PPP2R2D (Serine/threonine-protein phosphatase 2A 55 kDa regulatory subunit B delta isoform), Homo sapiens [Q66LE6]

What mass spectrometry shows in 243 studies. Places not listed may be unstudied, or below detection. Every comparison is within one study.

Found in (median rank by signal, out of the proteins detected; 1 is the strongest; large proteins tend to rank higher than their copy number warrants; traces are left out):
- brain: #940 of 4700 (3 studies, 660 to 3800)
- temporal lobe: #970 of 3800 (1 study)
- parietal cortex: #1000 of 3700 (1 study)
- frontal cortex: #1400 of 5300 (2 studies, 1100 to 1700)
- colorectal cancer organoids: #1600 of 6400 (1 study)
- MO3.13 cells: #820 of 1600 (1 study)
- substantia nigra: #1500 of 5000 (2 studies, 1100 to 1900)
- medulla oblongata: #1200 of 2900 (1 study)
- occipital cortex: #1400 of 3800 (1 study)
- appendix: #1000 of 2000 (1 study)
- organotypic epidermis: #2100 of 6700 (1 study)
- cerebellum: #1700 of 3700 (3 studies, 1200 to 2000)
- ACH-3P cells: #1500 of 2600 (1 study)
- skeletal muscle: #1900 of 4400 (2 studies, 1100 to 2700)
- thyroid: #1200 of 1900 (1 study)
- tonsil: #1400 of 2200 (1 study)
- MCF10A cells: #2700 of 8400 (2 studies, 2500 to 2900)
- lymph node: #1400 of 2000 (1 study)
- choroid plexus organoids: #2600 of 6300 (1 study)
- exocrine pancreas: #2500 of 5800 (2 studies, 1200 to 3700)
- OV81.2 cells: #2800 of 7200 (1 study)
- cerebral cortex: #2400 of 5500 (4 studies, 2200 to 2700)
- BE(2)-C cells: #2900 of 7400 (1 study)
- heart: #1900 of 3200 (2 studies, 940 to 2900)
- iPSC-derived dopaminergic neurons: #3300 of 8800 (1 study)
- prefrontal cortex: #3200 of 8500 (1 study)
- low-grade serous ovarian cancer cells: #2100 of 3400 (1 study)
- iPSC-derived neurons: #2900 of 6900 (3 studies, 2000 to 3200)
- cortical organoids: #2600 of 5500 (2 studies, 2400 to 2800)
- hippocampal graft (Homo sapiens with Mus musculus): #3100 of 7600 (1 study)
- temporal cortex: #2600 of 5300 (1 study)
- pancreas: #2700 of 5500 (2 studies, 1500 to 3900)
- kidney tubulointerstitium: #3100 of 6800 (1 study)
- SUM159PT cells: #3000 of 6400 (1 study)
- endometrium: #2400 of 4000 (1 study)
- HEK293 Flp-In cells: #3500 of 8400 (1 study)
- LNCaP AI cells: #3200 of 6700 (1 study)
- naive T cells: #2900 of 5400 (1 study)
- T24 cells: #3400 of 7700 (2 studies, 3100 to 3800)
- RC-K8 cells: #3500 of 7800 (1 study)
- entorhinal cortex: #2700 of 4800 (1 study)
- pancreatic islets: #3300 of 6900 (1 study)
- MFM223 and MDA-MB-231 cells: #3300 of 6900 (1 study)
- left ventricle: #2800 of 5000 (3 studies, 2500 to 3000)
- CA1 region of hippocampus: #2900 of 5300 (1 study)
- monocyte-derived macrophages: #3200 of 6300 (2 studies, 2400 to 3900)
- perirhinal cortex: #2800 of 4900 (1 study)
- iPSC-derived astrocytes (Homo sapiens with JC polyomavirus): #3500 of 7600 (1 study)
- brainstem: #2600 of 4000 (1 study)
- pancreatic neuroendocrine neoplasm: #3400 of 7000 (1 study)
- HUVEC: #3800 of 8500 (3 studies, 3700 to 5100)
- MAST109 cells: #3900 of 8700 (1 study)
- kidney tubules: #2900 of 5000 (1 study)
- KCNR cells: #3900 of 8700 (1 study)
- HT-29 cells: #4000 of 9100 (3 studies, 3100 to 5100)
- umbilical vein endothelial cells: #3300 of 6200 (2 studies, 3000 to 3600)
- Mast97 cells: #3900 of 8700 (1 study)
- hippocampus: #2900 of 4700 (2 studies, 2800 to 2900)
- Jurkat cells: #3600 of 7100 (6 studies, 2500 to 4900)
- cerebral organoids: #3500 of 6800 (2 studies, 2800 to 4200)
- U2OS cells: #3900 of 8100 (4 studies, 3600 to 4200)
- MRC-5 cells: #3300 of 5900 (1 study)
- prostate cancer cells: #3900 of 8400 (2 studies, 3600 to 4300)
- DLD-1 cells: #4100 of 8900 (3 studies, 2600 to 5900)
- memory T cells: #3200 of 5500 (1 study)
- medulloblastoma: #3800 of 7700 (2 studies, 2400 to 5200)
- neutrophils: #3100 of 5000 (1 study)
- MRC-5 cells (Homo sapiens with Simian adenovirus Y25 with Severe acute respiratory syndrome coronavirus 2): #3400 of 5900 (1 study)
- prostate cancer organoids: #3700 of 7100 (1 study)
- Flp-In T-REx 293 cells: #4000 of 8300 (1 study)
- iPSC-derived midbrain dopaminergic neurons: #3600 of 6800 (2 studies, 3500 to 3800)
- intermediate monocytes: #2900 of 4100 (1 study)
- NCI-H660 cells: #4400 of 9500 (1 study)
- A549 cells: #4000 of 7700 (6 studies, 2900 to 5900)
- MCF7 cells: #3900 of 7200 (3 studies, 3900 to 4500)
- articular chondrocytes: #3900 of 7200 (1 study)
- iPSC-derived neural cells: #4200 of 8300 (1 study)
- induced neurons: #4100 of 7600 (3 studies, 2400 to 4500)
- RKO cells: #4000 of 7300 (1 study)
- peripheral blood mononuclear cells: #3500 of 5500 (2 studies, 3100 to 3900)
- T cells: #3400 of 5100 (1 study)
- left atrium: #3400 of 5300 (1 study)
- iPSC-derived astrocytes: #4000 of 6900 (2 studies, 3200 to 4700)
- LNCaP cells: #3900 of 6600 (3 studies, 3800 to 4300)
- liver: #3900 of 6600 (4 studies, 1600 to 5300)
- cancer cell lines: #4100 of 7300 (1 study)
- right atrium: #3600 of 5300 (1 study)
- VCaP cells: #4100 of 7100 (1 study)
- HaCaT cells: #4700 of 9000 (2 studies, 3600 to 5700)
- MV4-11 cells: #4500 of 8400 (2 studies, 4000 to 5100)
- myocardium: #3800 of 6000 (1 study)
- thoracic aorta: #4100 of 6800 (1 study)
- PANC-1 cells: #4600 of 8500 (2 studies, 3700 to 5400)
- HepG2 cells: #4400 of 7900 (4 studies, 3200 to 5600)
- SH-SY5Y cells: #4300 of 7500 (7 studies, 3000 to 6500)
- skin organoid epidermis: #4200 of 7100 (1 study)
- iPSC-derived endothelial cells: #4100 of 6700 (1 study)
- cervical squamous cell carcinoma cells: #4000 of 6300 (1 study)
- sperm: #4200 of 6800 (2 studies, 3000 to 5300)
- renal proximal tubular epithelial cells: #4100 of 6400 (1 study)
- renal proximal tubular epithelial cells (Homo sapiens with BK polyomavirus): #4100 of 6400 (1 study)
- blood outgrowth endothelial cells: #4600 of 8300 (1 study)
- NCI-H2030 cells: #4000 of 6200 (1 study)
- K562 cells: #4500 of 7700 (5 studies, 2700 to 4800)
- U1 cells (Homo sapiens with Human immunodeficiency virus 1): #4100 of 6400 (1 study)
- Caco-2 cells (Homo sapiens with Severe acute respiratory syndrome coronavirus 2): #4400 of 7400 (1 study)
- Calu-3 cells: #4400 of 7400 (1 study)
- U937 cells: #4300 of 6800 (2 studies, 4200 to 4400)
- iPSC-derived macrophages: #5000 of 9100 (1 study)
- T-REx-293 cells: #4900 of 8900 (1 study)
- HEK293T cells: #4500 of 7300 (12 studies, middle half 3200 to 5000)
- brain endothelial cells: #4800 of 8500 (1 study)
- Caco-2 cells: #4500 of 7400 (1 study)
- cardiac organoids: #4300 of 6600 (1 study)
- lung endothelial cells: #4900 of 8500 (1 study)
- liver endothelial cells: #4800 of 8400 (1 study)
- lymphoma cell lines: #5000 of 9100 (1 study)
- 22Rv1 cells: #4200 of 6300 (2 studies, 3800 to 4700)
- OVCAR-8 cells: #4300 of 6600 (1 study)
- TEX cells: #4400 of 6800 (1 study)
- kidney endothelial cells: #4900 of 8500 (1 study)
- PC-3 cells: #4600 of 7600 (3 studies, 4200 to 5000)
- hESC-derived organoids: #4500 of 7200 (1 study)
- Calu-3 cells (Homo sapiens with Severe acute respiratory syndrome coronavirus 2): #4600 of 7400 (1 study)
- aortic endothelial cells: #5000 of 8600 (1 study)
- H1299 cells: #4600 of 7500 (2 studies, 4000 to 5300)
- HT-1080 cells: #5100 of 8900 (1 study)
- HAP1 cells: #4700 of 7600 (5 studies, 3900 to 4700)
- GSC456 glioblastoma stem cells: #4500 of 7000 (1 study)
- SK-MEL-147 cells: #4800 of 8000 (1 study)
- MDA-MB-231 cells: #5200 of 9300 (3 studies, 2300 to 6000)
- MEG-01 cells: #4700 of 7300 (2 studies, 4400 to 4900)
- cardiac endothelial cells: #5000 of 8400 (1 study)
- HEK293 cells: #4700 of 7300 (17 studies, middle half 3200 to 5400)
- H441 cells: #4800 of 7700 (2 studies, 4500 to 5100)
- Flp-In 293 cells: #4800 of 7700 (1 study)
- fibroblasts (Homo sapiens with Murine respirovirus): #4700 of 7300 (1 study)
- adrenal gland: #4400 of 6300 (3 studies, 1300 to 4700)
- THP-1 cells: #4400 of 6200 (1 study)
- MM.1S cells: #4600 of 7000 (3 studies, 4600 to 4700)
- endothelial colony forming cells: #5000 of 8300 (1 study)
- HFFF2 cells: #4500 of 6700 (1 study)
- HFFF-TERT fibroblasts: #4700 of 7000 (1 study)
- HFFF-TERT fibroblasts (Homo sapiens with Vaccinia virus): #4700 of 7200 (1 study)
- fibroblasts: #4800 of 7300 (1 study)
- DAOY cells: #4700 of 7000 (1 study)
- Ramos cells: #4700 of 6800 (1 study)
- iPSC-derived cardiomyocytes: #5300 of 8600 (2 studies, 4300 to 6200)
- SEM cells: #5100 of 8100 (1 study)
- cultured cancer cells: #5200 of 8300 (1 study)
- induced pluripotent stem cells: #5000 of 7500 (6 studies, 3800 to 5700)
- neural stem cells: #5200 of 8400 (2 studies, 4500 to 6000)
- white matter: #4800 of 6900 (1 study)
- A2780 cells: #4900 of 7300 (1 study)
- OV231 cells: #4900 of 7200 (1 study)
- BLM cells: #5100 of 7700 (1 study)
- iPSC-derived retinal pigment epithelium: #5100 of 7600 (1 study)
- embryoid bodies: #5000 of 7200 (1 study)
- trophectoderm-like cells: #5400 of 8600 (1 study)
- 293T cells (Homo sapiens with Severe acute respiratory syndrome coronavirus 2): #5100 of 7600 (1 study)
- medulloblastoma tumor: #5300 of 8300 (1 study)
- glioblastoma: #5400 of 8300 (2 studies, 4300 to 6400)
- MIA PaCa-2 cells: #5500 of 8600 (1 study)
- PSN1 cells: #5600 of 8900 (1 study)
- U-87 MG cells: #5100 of 7400 (1 study)
- 293T cells: #5200 of 7600 (1 study)
- GAMG cells: #5100 of 7400 (1 study)
- NCI-H1975 cells: #5300 of 7900 (1 study)
- SW1463 cells: #5600 of 8600 (1 study)
- A375 cells: #5400 of 8100 (3 studies, 4300 to 6300)
- A549 cells (Homo sapiens with Influenza A virus): #5700 of 8800 (2 studies, 5600 to 5900)
- leukemic stem/progenitor cells: #5400 of 7800 (1 study)
- LPS141 cells: #5600 of 8200 (1 study)
- mobilized peripheral blood CD34+ cells: #5800 of 8300 (1 study)
- embryonic stem cells: #6000 of 9000 (1 study)
- LS180 cells: #6900 of 11000 (1 study)
- SK-MEL-28 cells: #7000 of 11000 (1 study)
- 1321N1 cells: #7000 of 11000 (1 study)

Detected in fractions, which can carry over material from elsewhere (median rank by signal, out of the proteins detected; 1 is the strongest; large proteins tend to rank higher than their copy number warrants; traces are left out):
- HEK293T cells, microsomes: #870 of 6400 (1 study)

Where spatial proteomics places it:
- cytosol: U2OS cells, Flp-In 293 cells, HEK293 cells, SGBS adipocytes, iNeurons

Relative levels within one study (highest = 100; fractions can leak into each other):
- haematopoietic and lymphoid cancer cell lines 100, soft tissue cancer cell lines 82, autonomic ganglia cancer cell lines 81, pleura cancer cell lines 79, down to thyroid cancer cells 38
- NOMO-1 cells 100, MOLM-16 cells 76, K562 cells 44
- fractions of HEK293T cells: whole 100, microsomes 96, REEP5-positive ER membrane vesicles 46

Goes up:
- human ASC/TERT1 adipose-derived mesenchymal stem cells carrying an empty vector; osteogenic induction for 14 days vs growth medium (day 0), mock control cells: 1.6× (n=3)
- 10-week cortical organoids differentiated from human induced pluripotent stem cells vs human induced pluripotent stem cells (UCLiOO017-A-1 line); cortical organoids (IDMA medium) vs undifferentiated iPSCs: 2.9× (n=3)
- 10-week cortical organoids differentiated from human induced pluripotent stem cells vs human induced pluripotent stem cells (UCLiOO017-A-1 line); cortical organoids (BrainPhys medium) vs undifferentiated iPSCs: 4× (n=3)
- human neural stem cells differentiated in culture for 14 days vs human neural stem cells in culture; 14 days of differentiation (PBS) vs undifferentiated: 2× (n=3)
- human HCT-116 colon cancer cells; CB039 (24 h) vs DMSO: 1.8× (n=4)
- human HCT116 cells; indisulam (24 h) vs DMSO: 2× (n=6)
- human hiPSC-derived Ngn2-induced neurons vs human hiPSCs; Ngn2-induced neurons (18 days) vs hiPSCs: 4.1× (n=2)
- H9 human embryonic stem cells differentiating into induced neurons by NGN2 induction; day 10 vs day 0 of neuronal differentiation: 1.3× (n=2)
- human iPSC-derived cells carrying doxycycline-inducible NGN2, cultured feeder-free; day 7 of neuronal induction vs undifferentiated iPSCs: 2.6× (n=3)
- human iPSC-derived cells carrying doxycycline-inducible NGN2, cultured feeder-free; day 14 of neuronal induction vs undifferentiated iPSCs: 2.7× (n=3)
- human iPSC-derived cardiomyocytes; day 60 vs day 5 of maturation, cTnC D65A mutant: 4.9× (n=3)
- lysosomes isolated by Lyso-IP from human K562 CRISPRi cells (total lysosomal extract); ATP6V1E1 knockdown vs non-targeting control: 1.6× (n=3)
- human LUHMES cells differentiated towards neurons in culture; day 15 of differentiation vs day 0, wild type: 1.7× (n=3)
- human MDA-MB-231 breast cancer cells; palbociclib (7 days) vs DMSO, in serum-containing medium: 1.6× (n=2)
- human MDA-MB-231 breast cancer cells; palbociclib (7 days) vs DMSO, serum-free medium for the last 24 h: 1.4× (n=3)
- human PSN1 pancreatic cancer cells; JNJ-64619178 plus indisulam (96 h) vs DMSO: 1.7× (n=8)
- human ReNcell neural stem cells differentiated into neurons; day 8 vs day 0 of neuronal induction, 2D culture: 1.6× (n=2)
- human ReNcell neural stem cells differentiated into neurons; day 18 vs day 0 of neuronal induction, 3D culture: 1.5× (n=2)
- human SKOV3-IP1 ovarian cancer cells; 500 nM decitabine vs untreated: quantified only in decitabine (n=3)

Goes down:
- human 22Rv1 prostate cancer cells vs human RWPE-1 benign prostate epithelial cells; 22Rv1 prostate cancer cells vs benign RWPE-1 cells, both in MEM: 1.6× (n=3)
- human C3A hepatocellular carcinoma cells; 3D culture vs 2D culture: 1.9× (n=3)
- laser-microdissected epithelial cells from human fallopian tube lesions and high-grade serous carcinoma; invasive carcinoma vs FOXJ1-negative epithelium: 2× (n=6)
- proliferative early-passage human IMR90 lung fibroblasts; DMAG-17 (3 days) vs untreated: 1.5× (n=3)
- human Ff-I01 iPSCs differentiated into hepatocyte-like cells in 2D culture; day 7 of differentiation vs day 0 iPSCs: 1.7× (n=3)
- human Ff-I01 iPSCs differentiated into hepatocyte-like cells in 2D culture; day 11 of differentiation vs day 0 iPSCs: 1.6× (n=3)
- human Ff-I01 iPSCs differentiated into hepatocyte-like cells in 2D culture; day 13 of differentiation vs day 0 iPSCs: 1.7× (n=3)
- human Ff-I01 iPSCs differentiated into hepatocyte-like cells in 2D culture; day 17 of differentiation vs day 0 iPSCs: 4.2× (n=2)
- WHO grade I meningioma tumour tissue from patients; formalin-fixed paraffin-embedded vs fresh frozen preservation: 1.6× (n=8)
- human PANC-1 pancreatic cancer cells; PRLX-93936 (500 nM, 10 h) vs DMSO: 1.5× (n=3)
- pancreatic cells differentiated in vitro from human embryonic stem cell line HUES8; day 59 duct-like organoids vs day 13 pancreatic progenitors: 1.3× (n=3)
- human PaTu-8988T pancreatic cancer cells; 5 uM brequinar (24 h) vs DMSO: 1.3× (n=3)
- laser-microdissected cells from formalin-fixed prostate tissue of a patient with signet ring cell carcinoma; signet ring carcinoma cells vs non-cancerous epithelial cells: 1.9× (n=3)

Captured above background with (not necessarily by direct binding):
- anti-GFP pull-downs from human HEK293-derived cells; TTC33-EGFP pull-down vs non-tagged control: quantified only in TTC33-EGFP (n=3)
- pull-downs from human HEK293 cells; MBP-TTC33 pull-down vs empty-vector control: quantified only in MBP-TTC33 (n=2)
- anti-FLAG pull-downs from human HEK293T cells; FLAG-USP19 pull-down vs FLAG-MXRA8 pull-down: quantified only in USP19 bait (n=4)
- Strep-Tactin pull-downs from human HEK293T cells; AKAP2 pull-down vs empty vector pull-down: quantified only in AKAP2 bait (n=3)
- FLAG-GFP tandem affinity purifications from human MCF10A cells; FLAG-GFP PPP2R1A pull-down vs FLAG-GFP alone: quantified only in MCF10A PPP2R1A (n=3)
- FLAG-GFP tandem affinity purifications from human MDA-MB-231 cells; FLAG-GFP PPP2R1A pull-down vs FLAG-GFP alone: quantified only in MDA PPP2R1A (n=3)
- streptavidin pull-downs from human cells with doxycycline-induced NRAS Q61R expression after 14 days of senescence induction; 673A-MA probe pull-down vs DMSO no-probe control: quantified only in 673A-MA probe (n=4)

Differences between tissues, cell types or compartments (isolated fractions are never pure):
- Homo sapiens; primary adipocytes vs stromal vascular fraction: 1.6× higher (n=7)
- Homo sapiens CD4+ T cells; membrane/organelle fraction vs cytosol, resting cells: 2.2× lower (n=3)
- Homo sapiens; whole adipose tissue vs stromal vascular fraction: 1.8× higher (n=7)